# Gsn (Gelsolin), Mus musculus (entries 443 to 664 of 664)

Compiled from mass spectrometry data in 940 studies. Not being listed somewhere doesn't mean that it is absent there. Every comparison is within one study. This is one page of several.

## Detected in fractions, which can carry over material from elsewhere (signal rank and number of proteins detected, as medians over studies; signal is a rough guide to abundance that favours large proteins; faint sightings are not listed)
- brain, extracellular vesicles — no. 400 of 3700 (1 study)
- skeletal muscle, insoluble fraction — no. 280 of 1800 (1 study)
- MC38 cells, culture medium — no. 290 of 1800 (1 study)
- kidney, extracted fraction — no. 340 of 2300 (1 study)
- bone marrow-derived macrophages, extracellular vesicles — no. 210 of 830 (1 study)
- cerebral cortex, synaptoneurosomes — no. 680 of 8600 (1 study)
- bone marrow-derived macrophages, phagosomes — no. 380 of 2100 (1 study)
- lung, integral membranes — no. 390 of 2200 (1 study)
- cortical cultures, culture medium (Mus musculus with Human alphaherpesvirus 1) — no. 430 of 2600 (1 study)
- liver, extracellular matrix — no. 460 of 2800 (1 study)
- pancreas, soluble fraction — no. 590 of 4000 (1 study)
- pancreatic cancer cells, culture medium — no. 490 of 2800 (1 study)
- liver, post-nuclear supernatant — no. 590 of 3800 (1 study)
- brain, membranes — no. 600 of 3900 (3 studies, 390 to 720)
- heart, mitochondria — no. 490 of 2500 (2 studies, 250 to 740)
- iKras PDAC cells, RNA-bound proteins (OOPS interface) — no. 460 of 2200 (1 study)
- T-cell blasts, T-cell immunological synaptosomes — no. 580 of 3300 (1 study)
- heart, membranes — no. 850 of 4900 (1 study)
- cerebral cortex, synaptic fraction — no. 500 of 1700 (1 study)
- small intestinal epithelial cells, cytosol — no. 890 of 4900 (1 study)
- hippocampus, cytosol — no. 1100 of 7800 (1 study)
- hepatic stellate cells, membranes — no. 800 of 3900 (1 study)
- bone marrow, membranes — no. 1200 of 8500 (1 study)
- striatum, synaptosomes — no. 1200 of 7800 (1 study)
- hippocampus, synaptosomes — no. 1100 of 6400 (2 studies, 570 to 1600)
- cerebral cortex, cytosol — no. 1300 of 8200 (1 study)
- C2C12 cells, nucleus — no. 1100 of 5800 (1 study)
- cerebral cortex, synaptosomes — no. 1100 of 6400 (2 studies, 500 to 1800)
- retina, membranes — no. 950 of 4200 (1 study)
- liver, cytoplasm — no. 1200 of 6600 (1 study)
- brain, synaptoneurosomes — no. 1000 of 4300 (1 study)
- skeletal muscle, soluble fraction — no. 860 of 3100 (1 study)
- inferior colliculus, synaptosome-enriched P2 fraction — no. 1100 of 4700 (1 study)
- brown adipocytes, mitochondria — no. 890 of 3200 (1 study)
- brain, synaptic vesicles — no. 900 of 3100 (1 study)
- J774 macrophages, light membranes — no. 920 of 3100 (1 study)
- liver, nuclear extract — no. 1400 of 6500 (1 study)
- mesothelial cells, cytosol — no. 1300 of 4200 (1 study)

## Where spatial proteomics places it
- cytosol — RAW264.7 cells
- cytoplasm — liver

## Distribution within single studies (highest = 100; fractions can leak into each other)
- right atrium 100, left atrium 77, right ventricle 41, left ventricle 33
- podocytes 100, mesangial cells 47, glomerular endothelial cells 6
- kidney 100, brain 55, liver 48
- intestinal smooth muscle 100, intestinal villus 27, intestinal crypt (Paneth cell-enriched) 7
- lung 100, thymus 60, spleen 47, kidney 1
- tendon 100, muscle-tendon junction 22, skeletal muscle 21
- BV-2 cells 100, cultured microglia 77, microglia 4
- kidney 100, brain 54, liver 45
- subcutaneous white adipose tissue 100, gonadal adipose tissue 83, lung 78, large intestine 63, down to liver 6
- sciatic nerve 100, paw skin 53, dorsal root ganglion 42, dorsal spinal cord 15
- fractions of neural stem cells: cytosol 100, whole 61, nucleus 26
- septum 100, striatum 82, olfactory bulb 79, tectum 74, down to hippocampus 47

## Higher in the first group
- trametinib plus nintedanib (3 days) vs untreated, in secreted proteins in concentrated culture supernatant of mouse 9091 pancreatic cancer cells: 2x (n=3)
- trametinib plus nintedanib (7 days) vs untreated, in secreted proteins in concentrated culture supernatant of mouse 9091 pancreatic cancer cells: 2.1x (n=3)
- Eif4a1 knockout vs wild type, in splenic B cells from Cd23-cre mice activated for 24 h on CD40L-expressing feeder cells with IL-4: 1.5x (n=3)
- rapamycin vs no rapamycin, both with anti-IgM + anti-CD40 + IL-4, in primary B cells from mouse lymph nodes, activated in culture: 1.8x (n=3)
- blastocyst vs full-grown oocyte, in blastocysts from C57BL/6J female x PWK/PhJ male mice, cultured in vitro from 8-cell embryos vs full-grown oocytes of C57BL/6J female mice: 8.1x (n=2)
- mTOR inhibitor (5 days) vs normal E4.5, in single pre-implantation mouse embryos: 1.7x (n=4)
- Compound 27 Elovl1 inhibitor (5 days) vs vehicle, in cytoplasmic fraction of bone marrow cells from INR leukemic mice co-cultured with bone marrow endothelial cells: 1.9x (n=3)
- 4 weeks vs 1 week of age, in brain of C57BL/6J mice: 2.9x (n=9)
- 24 h starvation vs untreated, in cultured Kras-driven mouse cancer cells (PMXS vector control line): 1.5x (n=3)
- Cct8 knockout vs wild type, resting, in naive CD4 T cells sorted from lymph nodes of mice: 2.7x (n=3)
- Cct8 knockout vs wild type, activated 24 h, in naive CD4 T cells sorted from lymph nodes of mice: 3.4x (n=3)
- D-alpha-hydroxybutyrate vs control, in activated CD8+ T cells isolated from spleen and lymph nodes of mice: 5.9x (n=3)
- ZNG1 mutant vs wild type, both with Beng50, in cultured mouse cells with mutant ZNG1 vs cultured mouse cells with wild-type ZNG1: 1.8x (n=4)
- serum/LIF steady state vs 2iL ground state, in mouse E14Tg2a embryonic stem cells: quantified only in SL steady state (n=3)
- epiblast-like stem cells (72 h) vs 2iL ground state, in mouse E14Tg2a embryonic stem cells: quantified only in EpiLSC (n=3)
- 2iL to serum/LIF for 1 day vs 2iL, in mouse E14Tg2a embryonic stem cells: quantified only in SL day 1 (n=3)
- 2iL to serum/LIF for 3 days vs 2iL, in mouse E14Tg2a embryonic stem cells: quantified only in SL day 3 (n=3)
- 2iL to serum/LIF for 7 days vs 2iL, in mouse E14Tg2a embryonic stem cells: quantified only in SL day 7 (n=3)
- Ctu1 knockout vs control, both with 50 nM rapamycin, in mouse EPP2 pancreatic cancer cells with doxycycline-induced Cas9: 1.7x (n=5)
- Elp3 knockout vs control, both with 50 nM rapamycin, in mouse EPP2 pancreatic cancer cells with doxycycline-induced Cas9: 1.7x (n=5)
- 50 nM rapamycin (40 h) vs DMSO in Ctu1 knockout cells, in mouse EPP2 pancreatic cancer cells with doxycycline-induced Cas9: 1.7x (n=5)
- 50 nM rapamycin (40 h) vs DMSO in Elp3 knockout cells, in mouse EPP2 pancreatic cancer cells with doxycycline-induced Cas9: 1.6x (n=5)
- heterozygous Chchd10 mutant knock-in vs wild type, in heart tissue of mice: 2x (n=4)
- Ant1 knockout vs wild type, in hearts of C57BL/6J mice: 2.5x (n=3)
- TGFB1 vs untreated, in wild-type hepatocytes, in conditioned medium (secretome) of cultured wild-type mouse hepatocytes: quantified only in WT TGFB1 (n=4)
- TGFB1 vs untreated, in c-Rel knockout hepatocytes, in conditioned medium (secretome) of cultured c-Rel knockout mouse hepatocytes: quantified only in cRel KO TGFB1 (n=4)
- day 4 neutrophils vs day 0 progenitors, control cells, in neutrophils differentiated from mouse Hoxb8 cells for 4 days vs mouse Hoxb8 cell-derived progenitors, before differentiation: 23x (n=3)
- 4-OHT-induced Cdk8 deletion (Cdk8/19 knockout) vs ethanol vehicle, in small intestinal organoids from VillinCreER T2 Cdk8 flox/flox Cdk19 knockout mice: 2.7x (n=3)
- unilateral ureteral obstruction vs sham operation, in kidney of adult mice: 2.7x (n=5)
- Slc33a1 knockout with empty vector vs Slc33a1 cDNA add-back, in Slc33a1 knockout KPK mouse lung cancer cells: 1.4x (n=3)
- postnatal day 1 vs embryonic day 15.5, wild type, in whole lenses of postnatal day 1 C57BL/6J mice vs whole lenses of embryonic day 15.5 C57BL/6J mice: 1.8x (n=3)
- CCl4 vs olive oil control, in liver of male C57BL/6 mice: 2.1x (n=3)
- NRF1 knockout vs control, in liver of adult C57BL/6 mice: 1.9x (n=12)
- advanced NASH (fibrotic) vs normal, in liver of mice: 2x (n=8)
- high-fat diet vs regular chow diet, 6 months, in liver of Ldlr-deficient mice: 4.4x (n=6)
- fast food-mimicking diet vs low-fat diet, both at 22 °C for 24 weeks, in liver of adult male mice: 1.5x (n=6)
- IgE, IL-4 and IL-33 vs untreated, in cultured primary mouse mast cells: 1.6x (n=4)
- APP NL-G-F knock-in vs wild type, 6 months old, in CD11b-positive microglia isolated from cerebrum of mice: 1.6x (n=3)
- APP NL-G-F knock-in vs wild type, 12 months old, in CD11b-positive microglia isolated from cerebrum of mice: 2.3x (n=3)
- cerulein-induced acute pancreatitis vs sham, in pancreas of mice: 1.7x (n=6)
- beta-cell Vps41 knockout vs floxed control, in pancreatic islets of female mice: 2x (n=3)
- 24 h 2D culture of primary hepatocytes vs whole liver, in primary hepatocytes isolated from liver of adult male C57BL/6NTac mice and 2D-cultured vs liver of adult male C57BL/6NTac mice: 3.4x (n=8)
- hormone pellet (8 weeks) vs untreated, in prostate tissue of mice: 2.9x (n=7)
- Mfn2 knockout vs control, at 8 weeks, in YFP-high sorted Purkinje neurons of mice: 3.1x (n=3)
- rd10 retinal degeneration vs wild type, in retinas of young adult C57BL/6J mice raised in the dark until P28 then in cyclic light: 3.2x (n=6)
- Pkp2 conditional knockout vs control, in right ventricle of mice: 1.9x (n=5)
- round spermatids vs late diplotene spermatocytes, in sorted male germ cells from mouse testis: 2x (n=3)
- 4 weeks vs 1 week of age, in spleen of C57BL/6J mice: 2.4x (n=10)
- hypoxia vs normoxia, wild type, in murine T cells: 1.8x (n=4)
- corneal abrasion (18 h) vs basal, in Pax6+/+ mice, in tears of adult female mice: 2.3x (n=5)
- corneal abrasion (18 h) vs basal, in Pax6+/- mutant mice, in tears of adult female mice: 3.2x (n=5)
- corneal abrasion (18 h) vs basal, in Pax6+/- mutant mice, in tears of adult male mice: 3.2x (n=5)
- human aromatase overexpression (AROM+) vs wild type, in testis of 11-month-old male mice: 3.5x (n=3)
- HDAC1 knockout vs wild type, under classical Th2 polarisation, in in vitro polarised CD4+ T cells from spleen and lymph nodes of mice: 1.9x (n=4)
- proximal tubule megalin deletion vs Cre-negative control, before cardiac arrest and CPR, in 24 h urine collections from adult LRP2(fl/fl);apoE-Cre mice: 16x (n=2)

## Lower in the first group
- LPS + IL-4 stimulation vs naive, in primary B cells from mouse lymph nodes, activated in culture: 2.4x (n=3)
- activated vs naive, in primary B cells from mouse lymph nodes: 1.9x (n=3)
- LPS and IL-4 (24 h) vs naive, in CD19+ B cells sorted from lymph nodes of adult C57BL/6 mice: 2.6x (n=3)
- TLR9 ligand added vs none, in wild-type B cells stimulated with anti-IgM and anti-CD40, in splenic CD23+ B cells from mice, purified and stimulated in vitro: 1.9x (n=4)
- TLR9 ligand added vs none, in Rock1 knockout B cells stimulated with anti-IgM and anti-CD40, in splenic CD23+ B cells from mice, purified and stimulated in vitro: 1.8x (n=4)
- anti-CD40 + IL-4 (40 h) vs naive, in B cells purified from lymph nodes of adult C57BL/6 mice: 5.2x (n=3)
- anti-IgM (40 h) vs naive, in B cells purified from lymph nodes of adult C57BL/6 mice: 3.7x (n=3)
- anti-IgM + anti-CD40 (40 h) vs naive, in B cells purified from lymph nodes of adult C57BL/6 mice: 5.4x (n=3)
- anti-IgM + anti-CD40 + IL-4 (40 h) vs naive, in B cells purified from lymph nodes of adult C57BL/6 mice: 7.7x (n=3)
- anti-IgM + IL-4 (40 h) vs naive, in B cells purified from lymph nodes of adult C57BL/6 mice: 6.5x (n=3)
- 5 days after Trypanosoma brucei brucei infection vs before infection, in control Black mice, in blood plasma of C57BL/6 (Black) mice: 3.7x (n=4)
- 5 days after Trypanosoma brucei brucei infection vs before infection, in haptoglobin-knockout mice, in blood plasma of haptoglobin-knockout mice: 2.7x (n=4)
- 12 days after Trypanosoma brucei brucei infection vs before infection, in control Black mice, in blood plasma of C57BL/6 (Black) mice: 3.9x (n=3)
- 12 days after Trypanosoma brucei brucei infection vs before infection, in haptoglobin-knockout mice, in blood plasma of haptoglobin-knockout mice: 2.1x (n=3)
- malaria-associated ARDS at 7 days post-infection vs uninfected control, in serum of adult male DBA/2 mice: 2.1x (n=4)
- malaria-associated ARDS at 9 days post-infection vs uninfected control, in serum of adult male DBA/2 mice: 2.6x (n=4)
- malaria-associated ARDS at 7 days post-infection vs uninfected control, in DTT/ACN-treated serum of adult male DBA/2 mice: 10x (n=4)
- malaria-associated ARDS at 9 days post-infection vs uninfected control, in DTT/ACN-treated serum of adult male DBA/2 mice: 4.1x (n=4); this study has 2 more such comparisons
- chronic inflammation vs control, in CD11b-low precursors, in Ly6C-high CD11b-low monocytes (homeostatic osteoclast precursors) sorted from bone marrow of mice: 1.7x (n=4)
- Candida albicans infection (5 days) vs PBS injection, in flow-sorted bone marrow neutrophils of adult mice: 1.6x (n=3)
- leukemia with heterozygous mutant IL7R vs control pro/pre-B cells, in sorted CD45-intermediate B220-intermediate IgM-negative pro- and pre-B cell precursors from bone marrow of mice: 4.1x (n=3)
- leukemia with homozygous mutant IL7R vs control pro/pre-B cells, in sorted CD45-intermediate B220-intermediate IgM-negative pro- and pre-B cell precursors from bone marrow of mice: 4x (n=3)
- Fa2h knockout vs wild type, at 13 months of age, in myelin purified from brains of mice: 1.3x (n=3)
- 3 months vs 1 month old, wild type, in crude synaptic vesicle fraction from brains of mice: 1.8x (n=3)
- 1 µM angiotensin II vs control, in small extracellular vesicles from mouse brain endothelial cells: 1.8x (n=3)
- LPS (48 h) vs unchallenged, wild type mice, in bronchoalveolar lavage fluid of mice: 1.5x
- LPS (48 h) vs unchallenged, mannose receptor knockout mice, in bronchoalveolar lavage fluid of mice: 1.7x
- CD3/CD28 stimulation for 48 h vs not stimulated, Foxk1 knockout, in CD8+ T cells from wild-type mice: 7.1x (n=4)
- insulin glargine vs vehicle, in Atm knockout, in cerebellum of adult mice: 1.7x (n=3)
- wild-type C. rodentium-attached cells (6 dpi) vs uninfected, in EpCAM+ colonic epithelial cells sorted from distal colon of C57BL/6 mice: 3.4x (n=3)
- CRM12 C. rodentium-attached cells (6 dpi) vs uninfected, in EpCAM+ colonic epithelial cells sorted from distal colon of C57BL/6 mice: 2.9x (n=3)
- CYLD-deficient vs wild-type, day 4 of reprogramming, in mouse embryonic fibroblasts and early iPSC colonies during reprogramming with Yamanaka factors: 1.8x (n=3)
- day 3 vs day 0 of reprogramming, wild-type, in mouse embryonic fibroblasts and early iPSC colonies during reprogramming with Yamanaka factors: 2.4x (n=3)
- day 3 vs day 0 of reprogramming, CYLD-deficient, in mouse embryonic fibroblasts and early iPSC colonies during reprogramming with Yamanaka factors: 2.1x (n=3)
- Dmxl1 and Dmxl2 double knockout vs control sgRNA, in conditioned Opti-MEM medium (secretome) of doxycycline-induced Cas9 mouse embryonic fibroblasts: 2.1x (n=5)
- 2i + LIF medium vs serum + LIF medium, in 46C mouse embryonic stem cells: 2.7x (n=2)
- 48 h vs 0 h, in mouse embryonic stem cell-derived gastruloids: 3.6x (n=3)
- 72 h vs 0 h, in mouse embryonic stem cell-derived gastruloids: 3.3x (n=3)
- 96 h vs 0 h, in mouse embryonic stem cell-derived gastruloids: 39x (n=3)
- 120 h vs 0 h, in mouse embryonic stem cell-derived gastruloids: 3.7x (n=3)
- Lrrc58 siRNA B vs scramble siRNA, in primary hepatocytes isolated from mouse liver, cultured: 1.4x (n=5)
- Kras G12D induction (doxycycline 24 h) vs uninduced, in RNA-crosslinked protein interface fraction (OOPS) of mouse iKras pancreatic ductal adenocarcinoma cells: 1.6x (n=6)
- Schistosoma mansoni infection (7 weeks) vs uninfected, in paraffin-embedded ileum of female C57BL/6 mice: 2x (n=3)
- 7 weeks vs 5 weeks after Schistosoma mansoni infection, in paraffin-embedded ileum of female C57BL/6 mice: 2.6x (n=3)
- Kdm5b knockout pool vs wild type, both untreated, in immortalized adult-derived mouse microglial (IMG) cells: 1.7x (n=3)
- Kdm5b knockout pool vs wild type, both with 50 mM ethanol for 24 h, in immortalized adult-derived mouse microglial (IMG) cells: 1.6x (n=3)
- Kdm5b knockout pool vs wild type, both with LPS for 24 h, in immortalized adult-derived mouse microglial (IMG) cells: 1.7x (n=3)
- LPS (6 h) vs untreated, in immortalized mouse macrophages (wild type): 2.1x (n=3)
- LPS (24 h) vs untreated, in immortalized mouse macrophages (wild type): 2.2x (n=3)
- LPS (6 h) vs untreated, in MARCKS knockout cells, in immortalized mouse macrophages with CRISPR MARCKS knockout: 2.7x (n=3)
- LPS (24 h) vs untreated, in MARCKS knockout cells, in immortalized mouse macrophages with CRISPR MARCKS knockout: 2.4x (n=3)
- wild-type Citrobacter rodentium infection vs uninfected, in intestinal epithelial cells isolated from the colon of mice: 2.7x (n=2)
- Coxiella burnetii infection vs uninfected, in extracellular vesicles from J774 mouse macrophage cultures: 1.7x
- Slc6a6 (TauT) knockout vs wild type, in Lin-negative leukemia stem cells sorted from spleens of leukemic mice: 2x (n=5)
- NPLC0393 vs no NPLC0393, both with CCl4, in liver of male C57BL/6 mice: 1.7x (n=3)
- HPRT1 DsiRNA lipid nanoparticles vs no lipid nanoparticles, LDLR knockout, in liver of mice: 1.9x (n=3)
- 4 weeks vs 1 week of age, in liver of C57BL/6J mice: 1.6x (n=10)
- tirapazamine-resistant subline (kept in 5 µM tirapazamine) vs parental line, in mouse MH22a hepatoma cells: 2.6x (n=3)
- 24 h activation with anti-CD3/CD28 vs resting, young mice, in naive CD4+ T cells purified from spleens of mice: 3.1x (n=3)
- Mettl9 knockout vs wild type, in neural stem cells differentiated in culture from mouse E14 embryonic stem cells: 2.1x (n=3)
- valinomycin vs vehicle, in mouse NIH-3T3 fibroblasts: 1.7x (n=3)
- postnatal day 15 vs day 10, in oocytes isolated from mouse ovaries: 1.7x (n=6)
- repeated LPS stimulation (LPS-tolerant) vs untreated, in serum-free culture medium (secretome) of mouse RAW264.7 macrophages: 3.8x (n=4)
- activated (CD11a-positive) vs control (CD11a-negative) CD4+ T cells, in wild-type mice, in flow-sorted splenic CD4+ T cells from Plasmodium chabaudi-infected mice at day 6 of infection: 3.7x (n=3)
- activated (CD11a-positive) vs control (CD11a-negative) CD4+ T cells, in P2rx7 knockout mice, in flow-sorted splenic CD4+ T cells from Plasmodium chabaudi-infected mice at day 6 of infection: 5.2x (n=3)
- cold (5 °C) vs thermoneutral (30 °C), 3 weeks, in subcutaneous white adipose tissue of male C57BL/6J mice: 1.6x (n=5)

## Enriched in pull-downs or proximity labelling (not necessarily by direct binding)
- GFP-Eps8 pull-down vs GFP alone, both untreated, in anti-GFP pull-downs from mouse CAD cells: quantified only in Eps8 untreated (n=5)
- GFP-Eps8 pull-down vs GFP alone, both treated with 50 µM CK-666 for 1 h, in anti-GFP pull-downs from mouse CAD cells: quantified only in Eps8 CK-666 (n=5)
- GFP-Eps8-deltaCAP pull-down vs GFP alone, both DMSO, in GFP-trap pull-downs from mouse CAD cells: quantified only in Eps8-dCAP DMSO (n=4)
- GFP-Eps8-deltaBUN pull-down vs GFP alone, both DMSO, in GFP-trap pull-downs from mouse CAD cells: quantified only in Eps8-dBUN DMSO (n=5)
- HDAC6 pull-down in wild-type vs HDAC6 knockout cells, both infected with influenza A virus, in anti-HDAC6 pull-downs from mouse fibroblast cells: 40x (n=3)
- HDAC6 pull-down in wild-type vs HDAC6 knockout cells, both treated with MG132, in anti-HDAC6 pull-downs from mouse fibroblast cells: 130x (n=3)
- HA-FLAG-CCNF pull-down vs HA-FLAG-TBC1D7 pull-down, in anti-HA pull-downs from mouse N2a cells stably expressing HA-FLAG-tagged proteins: quantified only in CCNF bait (n=3)
- 3XFLAG-TAZ pull-down vs 3XFLAG-Ruby pull-down, in anti-FLAG pull-downs from conditionally immortalized mouse podocytes (hsMPs) expressing 3XFLAG-tagged protein: 22x (n=5)
- R3 peptide pull-down vs A3 control peptide pull-down, in pull-downs with biotinylated peptides from sciatic nerve axoplasm of mice: 4.6x (n=3)

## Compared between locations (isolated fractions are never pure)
- big EVs vs small EVs, in Mus musculus 4T1 cells: 2.4x higher (n=3)
- MoVes vs large EVs, in extracellular vesicles from mouse 4T1 breast cancer cells: 1.9x lower (n=3)
- CD11b-high vs CD11b-low precursors, both from control mice, in Mus musculus bone marrow monocytes: 2.5x higher (n=4)
- brain capillary fraction vs whole brain lysate, in Mus musculus: 4.6x higher (n=4)
- secretory progenitors and deep crypt secretory cells vs stem cells, in Mus musculus: 2.8x higher (n=3)
- GFP-positive interneurons vs GFP-negative cells, both sham, in Mus musculus: 1.5x lower (n=6)
- distal vs proximal colon epithelium, in Mus musculus: 1.7x higher (n=4)
- dorsal spinal cord vs dorsal root ganglia, in Mus musculus: 2.7x lower (n=6)
- cranial vs spinal motor neurons, both untreated at 0 h, in Mus musculus: 1.6x higher (n=2)
- crypt region (Paneth cell-enriched) vs smooth muscle, in laser-capture microdissected regions of mouse small intestine: 12x lower (n=3)
- kidney vs brain, in Mus musculus: 1.8x higher (n=2)
- kidney vs liver, ZT4, in Mus musculus nuclear extract: 4.1x higher (n=3)
- kidney vs liver, ZT7, in Mus musculus nuclear extract: 4.3x higher (n=3)
- kidney vs liver, ZT10, in Mus musculus nuclear extract: 3.1x higher (n=3)
- left atrium vs left ventricle, in heart tissue of mice: 2.2x higher (n=3)
- lung vs kidney, in Mus musculus: 62x higher (n=3)
- lung vs liver, in Mus musculus membranes: 140x higher (n=3)
- lung vs liver, ZT7, in Mus musculus nuclear extract: 23x higher (n=3)
- lung vs liver, ZT10, in Mus musculus nuclear extract: 22x higher (n=3)
- mesangial cells vs endothelial cells, in Mus musculus: 7x higher (n=5)
- nucleus vs whole cell input, in mouse neural stem cells: 2.3x lower (n=4)
- nucleus vs cytosol, in mouse neural stem cells: 4x lower (n=4)
- sorted mast cells vs total peritoneal exudate cells, in Mus musculus: 3.2x higher (n=6)
- podocytes vs endothelial cells, in Mus musculus: 15x higher (n=5)
- right atrium vs right ventricle, in heart tissue of mice: 2.2x higher (n=3)
- epithelial cell-enriched fraction vs whole jejunum tissue, in Mus musculus: 1.7x lower (n=9)
- TIS vs parental cell lysate, in Mus musculus T-cell blasts: 1.9x higher (n=3)
- exosomes vs parental cell lysate, in Mus musculus T-cell blasts: 9.8x higher (n=3)
- TIS vs parental cell lysate, in Mus musculus T-cell blasts: 14x higher (n=3)
- exosomes vs parental cell lysate, in Mus musculus T-cell blasts: 4.9x higher (n=3)
- tendon vs central muscle, in soleus muscle of mice, dissected into parts: 4.7x higher (n=4)
- tendon vs muscle-tendon junction, in soleus muscle of mice, dissected into parts: 4.4x higher (n=4)

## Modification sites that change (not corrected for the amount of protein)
- S560 phosphorylation (P13020): dexamethasone vs untreated, both insulin-stimulated, in mouse 3T3-L1 adipocytes differentiated in culture: 1.6x higher (n=4)
- T282 phosphorylation (P13020): dexamethasone vs untreated, both unstimulated, in mouse 3T3-L1 adipocytes differentiated in culture: 4.4x higher (n=4)
- T282 phosphorylation (P13020): TNF vs untreated, both unstimulated, in mouse 3T3-L1 adipocytes differentiated in culture: 3.7x higher (n=4)
- T740 phosphorylation (P13020): dexamethasone vs untreated, both insulin-stimulated, in mouse 3T3-L1 adipocytes differentiated in culture: 1.8x higher (n=4)
- T740 phosphorylation (P13020): TNF vs untreated, both insulin-stimulated, in mouse 3T3-L1 adipocytes differentiated in culture: 1.7x higher (n=4)
- T740 phosphorylation (P13020): dexamethasone vs untreated, both unstimulated, in mouse 3T3-L1 adipocytes differentiated in culture: 1.9x higher (n=4)
- T740 phosphorylation (P13020): TNF vs untreated, both unstimulated, in mouse 3T3-L1 adipocytes differentiated in culture: 2.4x higher (n=4)